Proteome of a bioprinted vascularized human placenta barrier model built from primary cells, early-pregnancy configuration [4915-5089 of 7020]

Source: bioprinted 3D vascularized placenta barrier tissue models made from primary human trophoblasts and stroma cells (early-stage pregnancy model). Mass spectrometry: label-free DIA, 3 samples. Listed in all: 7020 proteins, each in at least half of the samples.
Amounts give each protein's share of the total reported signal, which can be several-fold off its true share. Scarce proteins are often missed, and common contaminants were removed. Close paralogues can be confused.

| Symbol | Protein id | Description | Share (ppm) | Found in |
| --- | --- | --- | --- | --- |
| RETREG2 | Q8NC44 | Reticulophagy regulator 2 | 5.4 | 3/3 |
| ANTXR1 | Q9H6X2 | Anthrax toxin receptor 1 | 5.4 | 3/3 |
| DCAF1 | Q9Y4B6 | DDB1- and CUL4-associated factor 1 | 5.4 | 3/3 |
| LIMD1 | Q9UGP4 | LIM domain-containing protein 1 | 5.3 | 3/3 |
| NT5DC3 | Q86UY8 | 5'-nucleotidase domain-containing protein 3 | 5.3 | 3/3 |
| ADAM8 | P78325 | Disintegrin and metalloproteinase domain-containing protein 8 | 5.3 | 3/3 |
| COL5A2 | P05997 | Collagen alpha-2(V) chain | 5.3 | 3/3 |
| LRATD2 | Q96KN1 | Protein LRATD2 | 5.3 | 3/3 |
| ALKBH5 | Q6P6C2 | RNA demethylase ALKBH5 | 5.3 | 3/3 |
| ZC3H4 | Q9UPT8 | Zinc finger CCCH domain-containing protein 4 | 5.3 | 3/3 |
| NR3C1 | P04150 | Glucocorticoid receptor | 5.3 | 3/3 |
| IREB2 | P48200 | Iron-responsive element-binding protein 2 | 5.3 | 3/3 |
| MAPK8IP3 | Q9UPT6 | C-Jun-amino-terminal kinase-interacting protein 3 | 5.3 | 3/3 |
| GTF2H4 | Q92759 | General transcription factor IIH subunit 4 | 5.3 | 3/3 |
| DENND5B | Q6ZUT9 | DENN domain-containing protein 5B | 5.3 | 3/3 |
| HEATR6 | Q6AI08 | HEAT repeat-containing protein 6 | 5.3 | 3/3 |
| MCUB | Q9NWR8 | Calcium uniporter regulatory subunit MCUb, mitochondrial | 5.3 | 3/3 |
| PPP2R5B | Q15173 | Serine/threonine-protein phosphatase 2A 56 kDa regulatory subunit beta isoform | 5.3 | 3/3 |
| ARHGAP31 | Q2M1Z3 | Rho GTPase-activating protein 31 | 5.3 | 3/3 |
| TLN2 | Q9Y4G6 | Talin-2 | 5.3 | 3/3 |
| ATXN3 | P54252 | Ataxin-3 | 5.3 | 3/3 |
| MRPL13 | Q9BYD1 | Large ribosomal subunit protein uL13m | 5.3 | 3/3 |
| TJAP1 | Q5JTD0 | Tight junction-associated protein 1 | 5.3 | 3/3 |
| FDX1 | P10109 | Adrenodoxin, mitochondrial | 5.3 | 3/3 |
| MINDY3 | Q9H8M7 | Ubiquitin carboxyl-terminal hydrolase MINDY-3 | 5.3 | 3/3 |
| GTF2E1 | P29083 | General transcription factor IIE subunit 1 | 5.3 | 3/3 |
| RANBP9 | Q96S59 | Ran-binding protein 9 | 5.3 | 3/3 |
| POLR1E | Q9GZS1 | DNA-directed RNA polymerase I subunit RPA49 | 5.3 | 3/3 |
| FSTL1 | Q12841 | Follistatin-related protein 1 | 5.2 | 3/3 |
| DR1 | Q01658 | Protein Dr1 | 5.2 | 3/3 |
| MORC2 | Q9Y6X9 | ATPase MORC2 | 5.2 | 3/3 |
| LMBRD2 | Q68DH5 | G-protein coupled receptor-associated protein LMBRD2 | 5.2 | 3/3 |
| FHIP1A | Q05DH4 | FHF complex subunit HOOK-interacting protein 1A | 5.2 | 3/3 |
| IFNGR1 | P15260 | Interferon gamma receptor 1 | 5.2 | 3/3 |
| MDC1 | Q14676 | Mediator of DNA damage checkpoint protein 1 | 5.2 | 3/3 |
| POLE | Q07864 | DNA polymerase epsilon catalytic subunit A | 5.2 | 3/3 |
| OCLN | Q16625 | Occludin | 5.2 | 3/3 |
| SUOX | P51687 | Sulfite oxidase, mitochondrial | 5.2 | 3/3 |
| ZFYVE21 | Q9BQ24 | Zinc finger FYVE domain-containing protein 21 | 5.2 | 3/3 |
| WDR19 | Q8NEZ3 | WD repeat-containing protein 19 | 5.2 | 3/3 |
| SEMG2 | Q02383 | Semenogelin-2 | 5.2 | 3/3 |
| RBMS2 | Q15434 | RNA-binding motif, single-stranded-interacting protein 2 | 5.2 | 3/3 |
| SCARB1 | Q8WTV0 | Scavenger receptor class B member 1 | 5.2 | 3/3 |
| MED16 | Q9Y2X0 | Mediator of RNA polymerase II transcription subunit 16 | 5.2 | 3/3 |
| FAR2 | Q96K12 | Fatty acyl-CoA reductase 2 | 5.2 | 3/3 |
| FES | P07332 | Tyrosine-protein kinase Fes/Fps | 5.2 | 3/3 |
| OGFOD3 | Q6PK18 | 2-oxoglutarate and iron-dependent oxygenase domain-containing protein 3 | 5.2 | 3/3 |
| DESI1 | Q6ICB0 | Desumoylating isopeptidase 1 | 5.2 | 3/3 |
| YJU2 | Q9BW85 | Splicing factor YJU2 | 5.2 | 3/3 |
| NUP62 | P37198 | Nuclear pore glycoprotein p62 | 5.2 | 3/3 |
| PLPP1 | O14494 | Phospholipid phosphatase 1 | 5.2 | 3/3 |
| ADGRL2 | O95490 | Adhesion G protein-coupled receptor L2 | 5.2 | 3/3 |
| UPF3B | Q9BZI7 | Regulator of nonsense transcripts 3B | 5.2 | 3/3 |
| KDM3A | Q9Y4C1 | Lysine-specific demethylase 3A | 5.1 | 3/3 |
| ERCC6L | Q2NKX8 | DNA excision repair protein ERCC-6-like | 5.1 | 3/3 |
| OSBPL1A | Q9BXW6 | Oxysterol-binding protein-related protein 1 | 5.1 | 3/3 |
| ADAMTS13 | Q76LX8 | A disintegrin and metalloproteinase with thrombospondin motifs 13 | 5.1 | 3/3 |
| GAMT | Q14353 | Guanidinoacetate N-methyltransferase | 5.1 | 3/3 |
| FADS1 | O60427 | Acyl-CoA (8-3)-desaturase | 5.1 | 3/3 |
| GATB | O75879 | Glutamyl-tRNA(Gln) amidotransferase subunit B, mitochondrial | 5.1 | 3/3 |
| HDDC2 | Q7Z4H3 | 5'-deoxynucleotidase HDDC2 | 5.1 | 3/3 |
| EDF1 | O60869 | Endothelial differentiation-related factor 1 | 5.1 | 3/3 |
| PFDN4 | Q9NQP4 | Prefoldin subunit 4 | 5.1 | 3/3 |
| ESPN | B1AK53 | Espin | 5.1 | 3/3 |
| AOC3 | Q16853 | Amine oxidase [copper-containing] 3 | 5.1 | 3/3 |
| MAN1A1 | P33908 | Mannosyl-oligosaccharide 1,2-alpha-mannosidase IA | 5.1 | 3/3 |
| NCOA7 | Q8NI08 | Nuclear receptor coactivator 7 | 5.1 | 3/3 |
| SLC2A10 | O95528 | Solute carrier family 2, facilitated glucose transporter member 10 | 5.1 | 3/3 |
| PTEN | P60484 | Phosphatidylinositol 3,4,5-trisphosphate 3-phosphatase and dual-specificity protein phosphatase PTEN | 5.1 | 3/3 |
| COX7A1 | P24310 | Cytochrome c oxidase subunit 7A1, mitochondrial | 5.1 | 3/3 |
| UBXN1 | Q04323 | UBX domain-containing protein 1 | 5.1 | 3/3 |
| POLD3 | Q15054 | DNA polymerase delta subunit 3 | 5.1 | 3/3 |
| ABI2 | Q9NYB9 | Abl interactor 2 | 5.1 | 3/3 |
| YAP1 | P46937 | Transcriptional coactivator YAP1 | 5.1 | 3/3 |
| TMPO | P42166 | Lamina-associated polypeptide 2, isoform alpha | 5.1 | 3/3 |
| COMMD9 | Q9P000 | COMM domain-containing protein 9 | 5.1 | 3/3 |
| SLFN11 | Q7Z7L1 | Schlafen family member 11 | 5.1 | 3/3 |
| WBP11 | Q9Y2W2 | WW domain-binding protein 11 | 5 | 3/3 |
| HACE1 | Q8IYU2 | E3 ubiquitin-protein ligase HACE1 | 5 | 3/3 |
| PDK1 | Q15118 | [Pyruvate dehydrogenase (acetyl-transferring)] kinase isozyme 1, mitochondrial | 5 | 3/3 |
| DPP8 | Q6V1X1 | Dipeptidyl peptidase 8 | 5 | 3/3 |
| XPNPEP3 | Q9NQH7 | Xaa-Pro aminopeptidase 3 | 5 | 3/3 |
| COL9A1 | P20849 | Collagen alpha-1(IX) chain | 5 | 3/3 |
| MRPL46 | Q9H2W6 | Large ribosomal subunit protein mL46 | 5 | 3/3 |
| RCC1L | Q96I51 | RCC1-like G exchanging factor-like protein | 5 | 3/3 |
| IQGAP2 | Q13576 | Ras GTPase-activating-like protein IQGAP2 | 5 | 3/3 |
| RAB2B | Q8WUD1 | Ras-related protein Rab-2B | 5 | 3/3 |
| TAPT1 | Q6NXT6 | Transmembrane anterior posterior transformation protein 1 homolog | 5 | 3/3 |
| CIAO2B | Q9Y3D0 | Cytosolic iron-sulfur assembly component 2B | 5 | 3/3 |
| SLC1A1 | P43005 | Excitatory amino acid transporter 3 | 5 | 3/3 |
| TNFRSF10A | O00220 | Tumor necrosis factor receptor superfamily member 10A | 5 | 3/3 |
| TGFB1I1 | O43294 | Transforming growth factor beta-1-induced transcript 1 protein | 5 | 3/3 |
| AURKB | Q96GD4 | Aurora kinase B | 5 | 2/3 |
| ULBP2 | Q9BZM5 | UL16-binding protein 2 | 5 | 3/3 |
| ABHD5 | Q8WTS1 | 1-acylglycerol-3-phosphate O-acyltransferase ABHD5 | 5 | 3/3 |
| ARL6IP6 | Q8N6S5 | ADP-ribosylation factor-like protein 6-interacting protein 6 | 5 | 3/3 |
| AXL | P30530 | Tyrosine-protein kinase receptor UFO | 5 | 3/3 |
| STK11 | Q15831 | Serine/threonine-protein kinase STK11 | 5 | 3/3 |
| FGFR2 | P21802 | Fibroblast growth factor receptor 2 | 5 | 3/3 |
| BCAS3 | Q9H6U6 | BCAS3 microtubule associated cell migration factor | 4.9 | 3/3 |
| SMYD2 | Q9NRG4 | N-lysine methyltransferase SMYD2 | 4.9 | 3/3 |
| SAP30BP | Q9UHR5 | SAP30-binding protein | 4.9 | 3/3 |
| PAGE4 | O60829 | P antigen family member 4 | 4.9 | 3/3 |
| PSG9 | Q00887 | Pregnancy-specific beta-1-glycoprotein 9 | 4.9 | 3/3 |
| SH3PXD2A | Q5TCZ1 | SH3 and PX domain-containing protein 2A | 4.9 | 3/3 |
| WDR46 | O15213 | WD repeat-containing protein 46 | 4.9 | 3/3 |
| LGALS9 | O00182 | Galectin-9 | 4.9 | 3/3 |
| FAM43A | Q8N2R8 | Protein FAM43A | 4.9 | 3/3 |
| SMURF2 | Q9HAU4 | E3 ubiquitin-protein ligase SMURF2 | 4.9 | 3/3 |
| CHAD | O15335 | Chondroadherin | 4.9 | 3/3 |
| TAX1BP3 | O14907 | Tax1-binding protein 3 | 4.9 | 3/3 |
| SDHD | O14521 | Succinate dehydrogenase [ubiquinone] cytochrome b small subunit, mitochondrial | 4.9 | 3/3 |
| CNNM3 | Q8NE01 | Metal transporter CNNM3 | 4.9 | 3/3 |
| GET1 | O00258 | Guided entry of tail-anchored proteins factor 1 | 4.9 | 3/3 |
| SAMD4B | Q5PRF9 | Protein Smaug homolog 2 | 4.9 | 3/3 |
| TAOK2 | Q9UL54 | Serine/threonine-protein kinase TAO2 | 4.9 | 3/3 |
| DNAJC21 | Q5F1R6 | DnaJ homolog subfamily C member 21 | 4.9 | 3/3 |
| FAR1 | Q8WVX9 | Fatty acyl-CoA reductase 1 | 4.9 | 3/3 |
| LEO1 | Q8WVC0 | RNA polymerase-associated protein LEO1 | 4.9 | 3/3 |
| PNPLA4 | P41247 | Patatin-like phospholipase domain-containing protein 4 | 4.9 | 3/3 |
| MRPS25 | P82663 | Small ribosomal subunit protein mS25 | 4.9 | 3/3 |
| CISD3 | P0C7P0 | CDGSH iron-sulfur domain-containing protein 3, mitochondrial | 4.9 | 3/3 |
| FHIP1B | Q8N612 | FHF complex subunit HOOK-interacting protein 1B | 4.9 | 3/3 |
| SMAP1 | Q8IYB5 | Stromal membrane-associated protein 1 | 4.9 | 3/3 |
| CHIC2 | Q9UKJ5 | Cysteine-rich hydrophobic domain-containing protein 2 | 4.9 | 3/3 |
| SLC37A4 | O43826 | Glucose-6-phosphate exchanger SLC37A4 | 4.9 | 3/3 |
| MRPL55 | Q7Z7F7 | Large ribosomal subunit protein mL55 | 4.9 | 3/3 |
| UBE2E1 | P51965 | Ubiquitin-conjugating enzyme E2 E1 | 4.9 | 3/3 |
| DIPK2B | Q9H7Y0 | Divergent protein kinase domain 2B | 4.9 | 2/3 |
| PAWR | Q96IZ0 | PRKC apoptosis WT1 regulator protein | 4.9 | 3/3 |
| EVI5 | O60447 | Ecotropic viral integration site 5 protein homolog | 4.9 | 3/3 |
| STC2 | O76061 | Stanniocalcin-2 | 4.8 | 3/3 |
| CTU2 | Q2VPK5 | Cytoplasmic tRNA 2-thiolation protein 2 | 4.8 | 3/3 |
| PDZD8 | Q8NEN9 | PDZ domain-containing protein 8 | 4.8 | 3/3 |
| COQ9 | O75208 | Ubiquinone biosynthesis protein COQ9, mitochondrial | 4.8 | 3/3 |
| ARID3B | Q8IVW6 | AT-rich interactive domain-containing protein 3B | 4.8 | 3/3 |
| GCC1 | Q96CN9 | GRIP and coiled-coil domain-containing protein 1 | 4.8 | 3/3 |
| PLEKHM2 | Q8IWE5 | Pleckstrin homology domain-containing family M member 2 | 4.8 | 3/3 |
| GGA2 | Q9UJY4 | ADP-ribosylation factor-binding protein GGA2 | 4.8 | 3/3 |
| SLC26A6 | Q9BXS9 | Solute carrier family 26 member 6 | 4.8 | 3/3 |
| NOTCH2 | Q04721 | Neurogenic locus notch homolog protein 2 | 4.8 | 3/3 |
| DDX19A | Q9NUU7 | ATP-dependent RNA helicase DDX19A | 4.8 | 3/3 |
| PRKACB | P22694 | cAMP-dependent protein kinase catalytic subunit beta | 4.8 | 3/3 |
| DDR2 | Q16832 | Discoidin domain-containing receptor 2 | 4.8 | 3/3 |
| KDELR3 | O43731 | ER lumen protein-retaining receptor 3 | 4.8 | 3/3 |
| BRD8 | Q9H0E9 | Bromodomain-containing protein 8 | 4.8 | 2/3 |
| MZT1 | Q08AG7 | Mitotic-spindle organizing protein 1 | 4.8 | 3/3 |
| PI4K2B | Q8TCG2 | Phosphatidylinositol 4-kinase type 2-beta | 4.8 | 3/3 |
| MSI2 | Q96DH6 | RNA-binding protein Musashi homolog 2 | 4.8 | 3/3 |
| SAFB | Q15424 | Scaffold attachment factor B1 | 4.8 | 3/3 |
| ZCCHC8 | Q6NZY4 | Zinc finger CCHC domain-containing protein 8 | 4.8 | 3/3 |
| WDR4 | P57081 | tRNA (guanine-N(7)-)-methyltransferase non-catalytic subunit WDR4 | 4.8 | 3/3 |
| NCK2 | O43639 | Cytoplasmic protein NCK2 | 4.7 | 3/3 |
| MARCKSL1 | P49006 | MARCKS-related protein | 4.7 | 3/3 |
| SP3 | Q02447 | Transcription factor Sp3 | 4.7 | 3/3 |
| TCEA3 | O75764 | Transcription elongation factor A protein 3 | 4.7 | 2/3 |
| DDR1 | Q08345 | Epithelial discoidin domain-containing receptor 1 | 4.7 | 3/3 |
| F2R | P25116 | Proteinase-activated receptor 1 | 4.7 | 3/3 |
| BACE2 | Q9Y5Z0 | Beta-secretase 2 | 4.7 | 3/3 |
| PCDH7 | O60245 | Protocadherin-7 | 4.7 | 3/3 |
| SAAL1 | Q96ER3 | Protein SAAL1 | 4.7 | 3/3 |
| FSD1 | Q9BTV5 | Fibronectin type III and SPRY domain-containing protein 1 | 4.7 | 3/3 |
| IFIT2 | P09913 | Interferon-induced protein with tetratricopeptide repeats 2 | 4.7 | 3/3 |
| ABHD4 | Q8TB40 | (Lyso)-N-acylphosphatidylethanolamine lipase | 4.7 | 3/3 |
| MRPS11 | P82912 | Small ribosomal subunit protein uS11m | 4.7 | 3/3 |
| RHBDF2 | Q6PJF5 | Inactive rhomboid protein 2 | 4.7 | 3/3 |
| GASK1B | Q6UWH4 | Golgi-associated kinase 1B | 4.7 | 3/3 |
| GPR108 | Q9NPR9 | Protein GPR108 | 4.7 | 3/3 |
| KLC4 | Q9NSK0 | Kinesin light chain 4 | 4.7 | 3/3 |
| RRS1 | Q15050 | Ribosome biogenesis regulatory protein homolog | 4.7 | 3/3 |
| TRAF6 | Q9Y4K3 | TNF receptor-associated factor 6 | 4.7 | 3/3 |
| H2AC18 | Q6FI13 | Histone H2A type 2-A | 4.7 | 2/3 |
| GFOD2 | Q3B7J2 | Glucose-fructose oxidoreductase domain-containing protein 2 | 4.7 | 3/3 |
| RSRC1 | Q96IZ7 | Serine/Arginine-related protein 53 | 4.7 | 3/3 |
| MFAP1 | P55081 | Microfibrillar-associated protein 1 | 4.7 | 3/3 |